## Bos taurus CHD1 (Chromodomain helicase DNA binding protein 1)

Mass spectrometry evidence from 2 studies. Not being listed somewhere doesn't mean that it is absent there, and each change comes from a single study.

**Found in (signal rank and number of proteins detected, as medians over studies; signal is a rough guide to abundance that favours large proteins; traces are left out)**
myoblasts: rank 2200 of 4800 (1 study)
MDBK cells (Bos taurus with Caprine alphaherpesvirus 1): rank 1900 of 3100 (1 study)
MDBK cells: rank 1900 of 3100 (1 study)